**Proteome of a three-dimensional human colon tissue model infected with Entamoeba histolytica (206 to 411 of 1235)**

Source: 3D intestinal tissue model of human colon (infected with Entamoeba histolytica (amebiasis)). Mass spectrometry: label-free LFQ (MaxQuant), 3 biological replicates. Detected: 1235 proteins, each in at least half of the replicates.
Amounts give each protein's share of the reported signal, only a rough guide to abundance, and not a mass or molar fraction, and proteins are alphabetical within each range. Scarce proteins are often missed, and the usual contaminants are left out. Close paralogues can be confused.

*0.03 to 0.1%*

| gene name | description | organism |
| --- | --- | --- |
| ACE2 | Angiotensin-converting enzyme 2 | Homo sapiens |
| ACLY | ATP-citrate synthase | Homo sapiens |
| ACTN1 | Alpha-actinin-1 | Homo sapiens |
| AGRN | Agrin | Homo sapiens |
| AKR1C3 | Aldo-keto reductase family 1 member C3 | Homo sapiens |
| ALDOC | Fructose-bisphosphate aldolase C | Homo sapiens |
| ANPEP | Aminopeptidase N | Homo sapiens |
| AP2B1 | AP-2 complex subunit beta | Homo sapiens |
| ARHGDIA | Rho GDP-dissociation inhibitor 1 | Homo sapiens |
| ATP5F1B | ATP synthase F(1) complex subunit beta, mitochondrial | Homo sapiens |
| BLVRB | Flavin reductase (NADPH) | Homo sapiens |
| C4A/C4B | Complement C4-A | Homo sapiens |
| CCT2 | T-complex protein 1 subunit beta | Homo sapiens |
| CCT3 | T-complex protein 1 subunit gamma | Homo sapiens |
| CCT5 | T-complex protein 1 subunit epsilon | Homo sapiens |
| CCT6A | T-complex protein 1 subunit zeta | Homo sapiens |
| CCT7 | T-complex protein 1 subunit eta | Homo sapiens |
| CCT8 | T-complex protein 1 subunit theta | Homo sapiens |
| CD55 | Complement decay-accelerating factor | Homo sapiens |
| CDC42 | Cell division control protein 42 homolog | Homo sapiens |
| CEACAM5 | Cell adhesion molecule CEACAM5 | Homo sapiens |
| CL6EHI_004490 | Thioredoxin | Entamoeba histolytica |
| CL6EHI_010070 | Xaa-Pro dipeptidase, putative | Entamoeba histolytica |
| CL6EHI_049620 | Fe-S cluster assembly protein NifU, putative | Entamoeba histolytica |
| CL6EHI_068510 | Uncharacterized protein | Entamoeba histolytica |
| CL6EHI_070720 | L-myo-inositol-1-phosphate synthase | Entamoeba histolytica |
| CL6EHI_102270 | Heat shock protein 90 putative | Entamoeba histolytica |
| CL6EHI_118750 | ADF-H domain-containing protein | Entamoeba histolytica |
| CL6EHI_121780 | Enhancer binding protein | Entamoeba histolytica |
| CL6EHI_136150 | Adenylyl cyclase-associated protein | Entamoeba histolytica |
| CL6EHI_146390 | Elongation factor 1 beta putative | Entamoeba histolytica |
| CL6EHI_175050 | Aspartyl-tRNA synthetase putative | Entamoeba histolytica |
| CL6EHI_186840 | Actin-binding protein cofilin tropomyosin family | Entamoeba histolytica |
| CL6EHI_199000 | Calponin homology domain protein putative | Entamoeba histolytica |
| CMPK1 | UMP-CMP kinase | Homo sapiens |
| COL1A1 | Collagen alpha-1(I) chain | Homo sapiens |
| CORO1B | Coronin-1B | Homo sapiens |
| CORO1C | Coronin-1C | Homo sapiens |
| COTL1 | Coactosin-like protein | Homo sapiens |
| CP1 | Cysteine proteinase 1 | Entamoeba histolytica |
| CSE1L | Exportin-2 | Homo sapiens |
| CTSZ | Cathepsin Z | Homo sapiens |
| CYP1 | Peptidyl-prolyl cis-trans isomerase | Entamoeba histolytica |
| cysteine | Cysteine synthase A, putative | Entamoeba histolytica |
| DBI | Acyl-CoA-binding protein | Homo sapiens |
| DDT/DDTL | D-dopachrome decarboxylase | Homo sapiens |
| DSTN | Destrin | Homo sapiens |
| EHI_006810 | 14-3-3 protein 3 | Entamoeba histolytica |
| EHI_098280 | 14-3-3 protein 2 | Entamoeba histolytica |
| EHI_105210 | F-BAR domain-containing protein | Entamoeba histolytica |
| EIF5A/EIF5A2/EIF5AL1 | Eukaryotic translation initiation factor 5A-1 | Homo sapiens |
| EIF6 | Eukaryotic translation initiation factor 6 | Homo sapiens |
| ELANE | Neutrophil elastase | Homo sapiens |
| ENPP7 | Ectonucleotide pyrophosphatase/phosphodiesterase family member 7 | Homo sapiens |
| EPS8 | Epidermal growth factor receptor kinase substrate 8 | Homo sapiens |
| EPS8L3 | Epidermal growth factor receptor kinase substrate 8-like protein 3 | Homo sapiens |
| FDPS | Farnesyl pyrophosphate synthase | Homo sapiens |
| FKBP1A | Peptidyl-prolyl cis-trans isomerase FKBP1A | Homo sapiens |
| GAA | Lysosomal alpha-glucosidase | Homo sapiens |
| GANAB | Neutral alpha-glucosidase AB | Homo sapiens |
| GFPT1 | Glutamine--fructose-6-phosphate aminotransferase [isomerizing] 1 | Homo sapiens |
| GLO1 | Lactoylglutathione lyase | Homo sapiens |
| GNA11 | Guanine nucleotide-binding protein subunit alpha-11 | Homo sapiens |
| GPRC5A | Retinoic acid-induced protein 3 | Homo sapiens |
| GSTO1 | Glutathione S-transferase omega-1 | Homo sapiens |
| H1-4 | Histone H1.4 | Homo sapiens |
| H3 | Histone H3 | Entamoeba histolytica |
| HEXB | Beta-hexosaminidase subunit beta | Homo sapiens |
| hgl2 | Galactose/N-acetyl-D-galactosamine lectin heavy subunit 2 | Entamoeba histolytica |
| HIP1R | Huntingtin-interacting protein 1-related protein | Homo sapiens |
| HNRNPA3 | Heterogeneous nuclear ribonucleoprotein A3 | Homo sapiens |
| HNRNPD | Heterogeneous nuclear ribonucleoprotein D0 | Homo sapiens |
| HNRNPH1 | Heterogeneous nuclear ribonucleoprotein H | Homo sapiens |
| HNRNPL | Heterogeneous nuclear ribonucleoprotein L | Homo sapiens |
| HSPA4 | Heat shock 70 kDa protein 4 | Homo sapiens |
| HSPA9 | Stress-70 protein, mitochondrial | Homo sapiens |
| HSPG2 | Basement membrane-specific heparan sulfate proteoglycan core protein | Homo sapiens |
| IGF2BP1 | Insulin-like growth factor 2 mRNA-binding protein 1 | Homo sapiens |
| IGFBP2 | Insulin-like growth factor-binding protein 2 | Homo sapiens |
| JUP | Junction plakoglobin | Homo sapiens |
| LASP1 | LIM and SH3 domain protein 1 | Homo sapiens |
| LCP1 | Plastin-2 | Homo sapiens |
| LGALS1 | Galectin-1 | Homo sapiens |
| LYZ | Lysozyme C | Homo sapiens |
| ME1 | NADP-dependent malic enzyme | Homo sapiens |
| MYH14 | Myosin-14 | Homo sapiens |
| MYH9 | Myosin-9 | Homo sapiens |
| MYO15B | Unconventional myosin-XVB | Homo sapiens |
| MYO1D | Unconventional myosin-Id | Homo sapiens |
| NPEPPS | Puromycin-sensitive aminopeptidase | Homo sapiens |
| NR1D2 | Nuclear receptor subfamily 1 group D member 2 | Homo sapiens |
| PAICS | Bifunctional phosphoribosylaminoimidazole carboxylase/phosphoribosylaminoimidazole succinocarboxamide synthetase | Homo sapiens |
| PARK7 | Parkinson disease protein 7 | Homo sapiens |
| PCBP1 | Poly(rC)-binding protein 1 | Homo sapiens |
| PFKL | ATP-dependent 6-phosphofructokinase, liver type | Homo sapiens |
| PFKP | ATP-dependent 6-phosphofructokinase, platelet type | Homo sapiens |
| PGD | 6-phosphogluconate dehydrogenase, decarboxylating | Homo sapiens |
| PLS1 | Plastin-1 | Homo sapiens |
| POSTN | Periostin | Homo sapiens |
| PPP1CA | Serine/threonine-protein phosphatase PP1-alpha catalytic subunit | Homo sapiens |
| PPP2R1A | Serine/threonine-protein phosphatase 2A 65 kDa regulatory subunit A alpha isoform | Homo sapiens |
| PSMA1 | Proteasome subunit alpha type-1 | Homo sapiens |
| PSMA2 | Proteasome subunit alpha type-2 | Homo sapiens |
| PSMA5 | Proteasome subunit alpha type-5 | Homo sapiens |
| PSMA6 | Proteasome subunit alpha type-6 | Homo sapiens |
| PSMA7 | Proteasome subunit alpha type-7 | Homo sapiens |
| PSME1 | Proteasome activator complex subunit 1 | Homo sapiens |
| PTBP1 | Polypyrimidine tract-binding protein 1 | Homo sapiens |
| PTMS | Parathymosin | Homo sapiens |
| QPRT | Nicotinate-nucleotide pyrophosphorylase [carboxylating] | Homo sapiens |
| RACK1 | Small ribosomal subunit protein RACK1 | Homo sapiens |
| RANBP1 | Ran-specific GTPase-activating protein | Homo sapiens |
| RHOC | Rho-related GTP-binding protein RhoC | Homo sapiens |
| RNPEP | Aminopeptidase B | Homo sapiens |
| RPL10A | Large ribosomal subunit protein uL1 | Homo sapiens |
| RPL15 | Large ribosomal subunit protein eL15 | Homo sapiens |
| RPL18 | Large ribosomal subunit protein eL18 | Homo sapiens |
| RPL21 | Large ribosomal subunit protein eL21 | Homo sapiens |
| RPL3 | Large ribosomal subunit protein uL3 | Homo sapiens |
| RPL32 | Large ribosomal subunit protein eL32 | Homo sapiens |
| RPL4 | Large ribosomal subunit protein uL4 | Homo sapiens |
| RPL5 | Large ribosomal subunit protein uL18 | Homo sapiens |
| RPL7 | Large ribosomal subunit protein uL30 | Homo sapiens |
| RPL7A | Large ribosomal subunit protein eL8 | Homo sapiens |
| RPLP0 | Large ribosomal subunit protein uL10 | Homo sapiens |
| RPLP1 | Large ribosomal subunit protein P1 | Homo sapiens |
| RPS12 | Small ribosomal subunit protein eS12 | Homo sapiens |
| RPS2 | Small ribosomal subunit protein uS5 | Homo sapiens |
| RPS3A | Small ribosomal subunit protein eS1 | Homo sapiens |
| RPS4X | Small ribosomal subunit protein eS4, X isoform | Homo sapiens |
| RPS6 | Small ribosomal subunit protein eS6 | Homo sapiens |
| RPS7 | Small ribosomal subunit protein eS7 | Homo sapiens |
| RPS8 | Small ribosomal subunit protein eS8 | Homo sapiens |
| RPS9 | Small ribosomal subunit protein uS4 | Homo sapiens |
| RPSA | Small ribosomal subunit protein uS2 | Homo sapiens |
| S100A14 | Protein S100-A14 | Homo sapiens |
| S100A16 | Protein S100-A16 | Homo sapiens |
| SDCBP2 | Syntenin-2 | Homo sapiens |
| SFPQ | Splicing factor, proline- and glutamine-rich | Homo sapiens |
| SH3BGRL3 | SH3 domain-binding glutamic acid-rich-like protein 3 | Homo sapiens |
| SIAE | Sialate O-acetylesterase | Homo sapiens |
| SLC11A2 | Natural resistance-associated macrophage protein 2 | Homo sapiens |
| SLC2A1 | Solute carrier family 2, facilitated glucose transporter member 1 | Homo sapiens |
| SPINT1 | Kunitz-type protease inhibitor 1 | Homo sapiens |
| SRRT | Serrate RNA effector molecule homolog | Homo sapiens |
| STIP1 | Stress-induced-phosphoprotein 1 | Homo sapiens |
| STOM | Stomatin | Homo sapiens |
| SULT1A4/SULT1A3 | Sulfotransferase 1A4 | Homo sapiens |
| SUMO2 | Small ubiquitin-related modifier 2 | Homo sapiens |
| TBCA | Tubulin-specific chaperone A | Homo sapiens |
| TGFBI | Transforming growth factor-beta-induced protein ig-h3 | Homo sapiens |
| TIMP1 | Metalloproteinase inhibitor 1 | Homo sapiens |
| TPM3 | Tropomyosin alpha-3 chain | Homo sapiens |
| TPT1 | Translationally-controlled tumor protein | Homo sapiens |
| TUBA1C | Tubulin alpha-1C chain | Homo sapiens |
| TUBB8 | Tubulin beta-8 chain | Homo sapiens |
| VAT1 | Synaptic vesicle membrane protein VAT-1 homolog | Homo sapiens |
| XRCC5 | X-ray repair cross-complementing protein 5 | Homo sapiens |
| XRCC6 | X-ray repair cross-complementing protein 6 | Homo sapiens |
| YWHAQ | 14-3-3 protein theta | Homo sapiens |

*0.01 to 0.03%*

| gene | description | matched species |
| --- | --- | --- |
| AARS1 | Alanine--tRNA ligase, cytoplasmic | Homo sapiens |
| AK | Adenylate kinase | Entamoeba histolytica |
| ANP32A | Acidic leucine-rich nuclear phosphoprotein 32 family member A | Homo sapiens |
| ANXA5 | Annexin A5 | Homo sapiens |
| APP | Amyloid-beta precursor protein | Homo sapiens |
| CAPN2 | Calpain-2 catalytic subunit | Homo sapiens |
| CAPZB | F-actin-capping protein subunit beta | Homo sapiens |
| CBR1 | Carbonyl reductase [NADPH] 1 | Homo sapiens |
| CCT4 | T-complex protein 1 subunit delta | Homo sapiens |
| CHI3L1 | Chitinase-3-like protein 1 | Homo sapiens |
| CL6EHI_094100 | Galactokinase putative | Entamoeba histolytica |
| CL6EHI_104390 | Actin binding protein putative | Entamoeba histolytica |
| CL6EHI_110720 | PCTP-like protein, putative | Entamoeba histolytica |
| CL6EHI_155440 | Thioredoxin reductase | Entamoeba histolytica |
| CL6EHI_161070 | START domain-containing protein | Entamoeba histolytica |
| DDX39B | Spliceosome RNA helicase DDX39B | Homo sapiens |
| DPP3 | Dipeptidyl peptidase 3 | Homo sapiens |
| EEF1D | Elongation factor 1-delta | Homo sapiens |
| EHI_194540 | Pore-forming peptide amoebapore B | Entamoeba histolytica |
| EPPK1 | Epiplakin | Homo sapiens |
| FBXO2 | F-box only protein 2 | Homo sapiens |
| GNAS | Guanine nucleotide-binding protein G(s) subunit alpha isoforms short | Homo sapiens |
| H2AC14/H2AC12/H2AJ/… | Histone H2A type 1-J | Homo sapiens |
| H2BC4/H2BC14/H2BC15/… | Histone H2B type 1-C/E/F/G/I | Homo sapiens |
| HSP90AB2P | Putative heat shock protein HSP 90-beta 2 | Homo sapiens |
| IQGAP1 | Ras GTPase-activating-like protein IQGAP1 | Homo sapiens |
| KRT20 | Keratin, type I cytoskeletal 20 | Homo sapiens |
| MYO1C | Unconventional myosin-Ic | Homo sapiens |
| PEPCK1 | PPi-type phosphoenolpyruvate carboxykinase 1 | Entamoeba histolytica |
| PEPD | Xaa-Pro dipeptidase | Homo sapiens |
| PNP | Purine nucleoside phosphorylase | Homo sapiens |
| PPIB | Peptidyl-prolyl cis-trans isomerase B | Homo sapiens |
| PRDX3 | Thioredoxin-dependent peroxide reductase, mitochondrial | Homo sapiens |
| PRDX5 | Peroxiredoxin-5, mitochondrial | Homo sapiens |
| PRTN3 | Myeloblastin | Homo sapiens |
| PSMB5 | Proteasome subunit beta type-5 | Homo sapiens |
| PSMB6 | Proteasome subunit beta type-6 | Homo sapiens |
| PSME2 | Proteasome activator complex subunit 2 | Homo sapiens |
| QSOX1 | Sulfhydryl oxidase 1 | Homo sapiens |
| RAP1B/RAP1A/RAP1BL | Ras-related protein Rap-1b | Homo sapiens |
| RPL8 | Large ribosomal subunit protein uL2 | Homo sapiens |
| SET/SETSIP | Protein SET | Homo sapiens |
| TFRC | Transferrin receptor protein 1 | Homo sapiens |
| TPP1 | Tripeptidyl-peptidase 1 | Homo sapiens |
| VDAC1 | Non-selective voltage-gated ion channel VDAC1 | Homo sapiens |
| VNN2 | Pantetheine hydrolase VNN2 | Homo sapiens |